**Proteome of mock-infected human primary myoblasts, 24 h (rows 1–306 of 3371)**

Primary human myoblasts, the muscle stem cell progeny that fuse into myotubes during repair, were grown from quadriceps muscle and mock-infected as controls for a Zika virus infection experiment. They were harvested 24 hours later and whole-cell lysates were analysed by label-free mass spectrometry.

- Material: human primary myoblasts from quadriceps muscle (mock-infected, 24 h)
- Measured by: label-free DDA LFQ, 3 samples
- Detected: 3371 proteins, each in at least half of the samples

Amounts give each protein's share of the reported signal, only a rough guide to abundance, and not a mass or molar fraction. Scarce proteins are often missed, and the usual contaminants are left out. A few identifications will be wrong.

1. VIM  6.5%
2. ACTG1  3.4%
3. MYH9  2.8%
4. PKM  2.2%
5. GAPDH  1.9%
6. FLNA  1.7%
7. ANXA2/ANXA2P2  1.6%
8. PLEC  1.3%
9. AHNAK  1.1%
10. HSPA5  1.1%
11. FLNC  1.1%
12. ALDOA  1%
13. LDHA  0.98%
14. P4HB  0.95%
15. TPM1  0.91%
16. DES  0.9%
17. TUBB4B  0.88%
18. ENO1  0.88%
19. ACTN4  0.86%
20. CALD1  0.84%
21. PGK1  0.84%
22. ANXA5  0.8%
23. HSP90B1  0.79%
24. SERPINH1  0.75%
25. TUBA1B  0.75%
26. CKAP4  0.73%
27. PDIA3  0.69%
28. MSN  0.66%
29. ACTN1  0.65%
30. LMNA  0.65%
31. LGALS1  0.64%
32. EEF1A1/EEF1A1P5  0.61%
33. HSPA8  0.6%
34. ANXA1  0.6%
35. TPI1  0.58%
36. HSP90AB1  0.57%
37. ACTC1/ACTA1  0.57%
38. TLN1  0.56%
39. HSPB1  0.54%
40. TAGLN2  0.52%
41. ANXA6  0.45%
42. EEF2  0.45%
43. CLTC  0.44%
44. CALR  0.44%
45. TPM4  0.43%
46. NES  0.43%
47. TAGLN  0.41%
48. CRYAB  0.39%
49. CFL1  0.39%
50. S100A6  0.37%
51. H4C1  0.34%
52. PRDX1  0.32%
53. HSP90AA1  0.32%
54. GSN  0.32%
55. KRT7  0.29%
56. PPIA  0.27%
57. PGAM1  0.26%
58. ALDH1A1  0.26%
59. COL1A1  0.26%
60. H2BC21/H2BC3/H2BC17/…  0.26%
61. S100A11  0.25%
62. VCP  0.25%
63. SPTAN1  0.25%
64. CAP1  0.24%
65. VCL  0.24%
66. DYNC1H1  0.24%
67. RRBP1  0.24%
68. MYL6  0.23%
69. H2AC14/H2AC12/H2AJ/…  0.23%
70. KRT18  0.23%
71. PDIA4  0.23%
72. FN1  0.23%
73. THBS1  0.22%
74. MAP4  0.22%
75. YWHAQ  0.22%
76. TMSB4X  0.22%
77. WDR1  0.22%
78. IQGAP1  0.22%
79. PFN1  0.22%
80. TUBB  0.22%
81. TMSB10  0.22%
82. PDIA6  0.22%
83. PPIB  0.21%
84. UBA1  0.2%
85. YWHAZ  0.2%
86. HNRNPA2B1  0.2%
87. P4HA1  0.19%
88. P4HA2  0.19%
89. HNRNPA1/HNRNPA1L2  0.19%
90. EIF4A1  0.18%
91. PRDX6  0.18%
92. CALU  0.18%
93. ATP5F1B  0.18%
94. GANAB  0.18%
95. GSTP1  0.18%
96. SPTBN1  0.18%
97. CNN3  0.18%
98. LIMA1  0.17%
99. NME2  0.17%
100. NPM1  0.17%
101. PALLD  0.17%
102. ATP5F1A  0.17%
103. H3C1  0.16%
104. CAVIN1  0.16%
105. EEF1G  0.16%
106. ARHGDIA  0.16%
107. CLIC4  0.16%
108. GPI  0.16%
109. FLNB  0.15%
110. TKT  0.15%
111. CALM1  0.15%
112. CLIC1  0.15%
113. PLOD2  0.15%
114. CCT2  0.15%
115. FSCN1  0.14%
116. TGM2  0.14%
117. HNRNPK  0.14%
118. PRPS1  0.14%
119. RPS3A  0.14%
120. GARS1  0.13%
121. RPS4X  0.13%
122. CORO1C  0.13%
123. HSPA1B/HSPA1A  0.13%
124. PARK7  0.13%
125. COL1A2  0.13%
126. LDHB  0.13%
127. RPL4  0.13%
128. YWHAG  0.13%
129. LASP1  0.12%
130. GDI2  0.12%
131. PLIN3  0.12%
132. RAN  0.12%
133. HDLBP  0.12%
134. SLC3A2  0.12%
135. SND1  0.12%
136. LMO7  0.11%
137. RPN1  0.11%
138. TPM2  0.11%
139. RPL3  0.11%
140. RACK1  0.11%
141. TPT1  0.11%
142. RPSA  0.11%
143. RPLP2  0.11%
144. TXN  0.11%
145. ZYX  0.11%
146. NNMT  0.11%
147. EIF5A/EIF5AL1  0.11%
148. MIF  0.11%
149. ACLY  0.11%
150. RPL7A  0.11%
151. PEBP1  0.1%
152. CCT6A  0.1%
153. CTSD  0.1%
154. HYOU1  0.1%
155. CCT8  0.1%
156. RPS7  0.099%
157. DSP  0.098%
158. EEF1D  0.098%
159. CCT3  0.098%
160. UCHL1  0.097%
161. STIP1  0.096%
162. EZR  0.096%
163. DBN1  0.096%
164. RPL13  0.095%
165. RPS3  0.093%
166. ACTR2  0.093%
167. CCT4  0.093%
168. MVP  0.093%
169. CANX  0.092%
170. NCL  0.091%
171. CYB5R3  0.091%
172. PRKCSH  0.09%
173. UGP2  0.089%
174. MAP1B  0.089%
175. CTTN  0.088%
176. CCT5  0.088%
177. YWHAE  0.088%
178. ACTR3  0.087%
179. TXNDC5  0.087%
180. G6PD  0.086%
181. RCN1  0.086%
182. EHD2  0.086%
183. EIF3A  0.085%
184. PDCD6IP  0.085%
185. HINT1  0.085%
186. SEPTIN2  0.084%
187. RPS18  0.084%
188. SEPTIN11  0.083%
189. RPS19  0.083%
190. COPA  0.082%
191. HSPD1  0.082%
192. EPRS1  0.082%
193. GBE1  0.081%
194. CNN2  0.081%
195. GNB1  0.08%
196. CAPZA1  0.08%
197. HNRNPU  0.08%
198. RPL6  0.079%
199. MYL12A/MYL12B  0.079%
200. SH3BGRL3  0.078%
201. TUBB6  0.077%
202. RTN4  0.077%
203. HNRNPC  0.077%
204. RPN2  0.076%
205. CSRP1  0.076%
206. TCP1  0.076%
207. VDAC1  0.075%
208. NT5E  0.075%
209. HNRNPM  0.074%
210. RPL15  0.074%
211. CSRP2  0.073%
212. PPP2R1A  0.073%
213. RPS15  0.072%
214. COPG1  0.072%
215. PEA15  0.072%
216. RPS8  0.072%
217. PABPC1/PABPC3  0.072%
218. RPS2  0.071%
219. RPL8  0.07%
220. TPM3  0.07%
221. RPLP0  0.07%
222. SEC31A  0.07%
223. SEPTIN7  0.069%
224. DPYSL2  0.069%
225. RPS9  0.068%
226. ARPC2  0.068%
227. MDH2  0.068%
228. EIF4G1  0.067%
229. COPB1  0.067%
230. RPL17  0.067%
231. MYO1C  0.066%
232. S100A10  0.066%
233. CCT7  0.065%
234. HSPA9  0.065%
235. SYNCRIP  0.064%
236. RPL5  0.064%
237. KIF5B  0.064%
238. P3H1  0.064%
239. PDLIM7  0.064%
240. RPL23A  0.064%
241. YBX1  0.063%
242. RPS16  0.063%
243. RPL26  0.063%
244. RPS13  0.063%
245. KPNB1  0.063%
246. HNRNPD  0.063%
247. PSAT1  0.063%
248. GFPT1  0.063%
249. KTN1  0.063%
250. RPL11  0.063%
251. RPL18  0.062%
252. DDX3X/DDX3Y  0.062%
253. MYDGF  0.062%
254. RPS12  0.062%
255. HSPA6  0.06%
256. CAPN2  0.06%
257. AP2B1  0.06%
258. COTL1  0.059%
259. MAP1A  0.059%
260. ARPC4  0.059%
261. GLS  0.059%
262. COPB2  0.059%
263. WARS1  0.058%
264. PLOD1  0.058%
265. FKBP10  0.058%
266. RPL7  0.058%
267. SEPTIN9  0.058%
268. RPL10  0.058%
269. RNH1  0.057%
270. NQO1  0.057%
271. RPS10  0.057%
272. PTBP1  0.057%
273. ITGB1  0.057%
274. HNRNPA3  0.057%
275. TALDO1  0.056%
276. VDAC2  0.056%
277. AKR1B1  0.056%
278. SEC23A  0.056%
279. GYS1  0.056%
280. RPS11  0.056%
281. ARCN1  0.056%
282. CTSB  0.055%
283. PRDX4  0.055%
284. PCBP1  0.055%
285. CAND1  0.055%
286. RHOC  0.055%
287. CAPNS1  0.054%
288. PSMD2  0.054%
289. UGDH  0.054%
290. NPEPPS  0.054%
291. SFPQ  0.054%
292. MACF1  0.054%
293. PDLIM5  0.053%
294. TXNRD1  0.053%
295. XRCC5  0.053%
296. RPL12  0.053%
297. RAB1A  0.052%
298. CSTB  0.052%
299. IPO5  0.052%
300. RPS23  0.051%
301. RPS14  0.051%
302. SLC25A6  0.051%
303. RPS6  0.051%
304. CAV1  0.05%
305. YWHAB  0.05%
306. LRRC59  0.05%

Vimentin leads the list, followed by cytoplasmic actin, non-muscle myosin-9 and glycolytic enzymes, which is typical of proliferating mesenchymal cells in culture. Desmin, nestin and filamin-C rank high and mark these cells as myogenic progenitors. ER chaperones and the collagen chaperone serpin H1 reflect an active secretory pathway. The three replicates are repeat cultures of cells from a single donor, not separate individuals.